Zuotin (ZUO1) in Saccharomyces cerevisiae [P32527]

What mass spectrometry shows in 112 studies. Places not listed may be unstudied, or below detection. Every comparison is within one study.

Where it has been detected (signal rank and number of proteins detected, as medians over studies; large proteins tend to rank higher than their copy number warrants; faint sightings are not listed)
- cultured cells  rank 240 of 2800 (97 studies, middle half 180 to 310)
- colonies  rank 400 of 2500 (1 study)
- meiotic cells  rank 490 of 2600 (1 study)

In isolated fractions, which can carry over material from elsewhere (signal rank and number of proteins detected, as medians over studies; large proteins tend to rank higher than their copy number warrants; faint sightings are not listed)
- cultured cells, crude membranes  rank 7 of 3500 (1 study)
- cultured cells, monosome fraction F1  rank 57 of 1000 (1 study)
- cultured cells, polysome fraction F2 (disomes)  rank 64 of 920 (1 study)
- cultured cells, 78,000 g pellet  rank 120 of 2800 (1 study)
- cultured cells, polysome fraction F3  rank 67 of 840 (1 study)
- cultured cells, insoluble fraction  rank 140 of 3000 (2 studies, 120 to 160)
- cultured cells, polysome fraction F4  rank 83 of 810 (1 study)
- cultured cells, 24,000 g pellet  rank 170 of 3400 (1 study)
- cultured cells, soluble fraction  rank 170 of 2700 (3 studies, 170 to 180)
- cultured cells, size-exclusion fraction 6 (high molecular weight)  rank 87 of 580 (1 study)
- cultured cells, size-exclusion fraction 5 (high molecular weight)  rank 96 of 610 (1 study)
- cultured cells, 12,000 g pellet  rank 300 of 3600 (1 study)
- cultured cells, cytosol  rank 290 of 2600 (1 study)
- cultured cells, nucleus  rank 360 of 3400 (2 studies, 350 to 360)
- cultured cells, chromatin  rank 460 of 4300 (2 studies, 260 to 650)
- cultured cells, 1,000 g pellet  rank 460 of 3900 (1 study)
- cultured cells, 3,000 g pellet  rank 570 of 3900 (1 study)
- cultured cells, 6,000 g pellet  rank 580 of 4000 (1 study)
- cultured cells, mitochondria  rank 770 of 3500 (2 studies, 730 to 820)

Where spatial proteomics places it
- cytosol  yeast cells
- ribosome  yeast cells

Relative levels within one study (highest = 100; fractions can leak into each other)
- fractions of cultured cells: crude membranes 100, whole 39, ER membranes, Rtn1 immunoisolation 26, carbonate-washed membranes 7
- fractions of cultured cells: 78,000 g pellet 100, 24,000 g pellet 40, cytosol 27, 12,000 g pellet 21, down to 6,000 g pellet 12

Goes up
- Saccharomyces cerevisiae cells | 37 °C for 60 min vs 25 °C, wild type | 3.4× (n=3)
- sucrose gradient fractions of formaldehyde-crosslinked cytoplasmic extracts from Saccharomyces cerevisiae BY4741 cells | 0.45 mM H2O2 (15 min) vs untreated, monosome fraction | 4.6× (n=4)
- sucrose gradient fractions of formaldehyde-crosslinked cytoplasmic extracts from Saccharomyces cerevisiae BY4741 cells | 10 mM 3-AT (15 min) vs untreated, monosome fraction | 5.2× (n=4)

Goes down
- soluble fraction of Saccharomyces cerevisiae cultures | 42 °C for 30 min then recovery at 25 °C vs 25 °C | 1.5× (n=3)
- soluble fraction of Saccharomyces cerevisiae cultures | 46 °C for 10 min vs 25 °C | 2.8× (n=3)
- soluble fraction of Saccharomyces cerevisiae cultures | 46 °C for 30 min vs 25 °C | 3.6× (n=3)
- Saccharomyces cerevisiae cells | 42 °C for 60 min vs 25 °C, Hsf1-depleted Msn2/4-deleted cells | 2.1× (n=3)
- Saccharomyces cerevisiae cells | Hsf1 depletion with Msn2/Msn4 deletion vs wild type, at 37 °C for 60 min | 2.1× (n=3)
- Saccharomyces cerevisiae cells | Hsf1 depletion with Msn2/Msn4 deletion vs wild type, at 42 °C for 60 min | 2.1× (n=3)
- Saccharomyces cerevisiae cells | ethanol vs glucose as carbon source, wild type | 1.7× (n=4)

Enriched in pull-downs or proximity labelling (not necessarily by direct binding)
- anti-Myc pull-downs from Saccharomyces cerevisiae cells | Myc-tagged wild-type Stm1 pull-down vs control pull-down | 4.7× (n=3)
- anti-Myc pull-downs from Saccharomyces cerevisiae cells | Myc-tagged N-terminal deletion Stm1 pull-down vs control pull-down | 7.5× (n=3)
- anti-FLAG pull-downs from Saccharomyces cerevisiae cells | FLAG-tagged Jlp2 pull-down vs HA-tagged Jlp2 control | 5.4× (n=4)

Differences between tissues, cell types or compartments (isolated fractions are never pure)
- high-speed sedimentation fractions of cross-linked lysate of Saccharomyces cerevisiae cells expressing Myc-tagged Tpk3 | pellet vs supernatant fraction, unstressed | 4.7× lower (n=3)
- Saccharomyces cerevisiae cells expressing Elo3 bait grown in SCD complete medium | Elo3-isolated ER membranes vs whole cell lysate | 3.3× lower (n=3)
- Saccharomyces cerevisiae cells expressing Rtn1 bait grown in SCD complete medium | Rtn1-isolated ER membranes vs whole cell lysate | 3.9× lower (n=3)

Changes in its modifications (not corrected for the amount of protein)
- S114 phosphorylation (P32527): Saccharomyces cerevisiae BY4741 cells | starvation vs exponential growth | 2.8× higher (n=2)
- S138 phosphorylation (P32527): Saccharomyces cerevisiae wild-type cells grown in synthetic dextrose complete medium | nitrogen starvation vs exponential growth, wild type | 1.6× lower (n=6)
- S50 phosphorylation (P32527): Saccharomyces cerevisiae cells grown in SD medium | 8 days of starvation vs exponential growth, both untreated | 28× lower (n=3)
- S50 phosphorylation (P32527): Saccharomyces cerevisiae cells grown in SD medium | heat shock vs exponential growth, both untreated | 4.5× lower (n=3)
- S50 phosphorylation (P32527): Saccharomyces cerevisiae BY4741 cells | starvation vs exponential growth | 55× lower (n=2)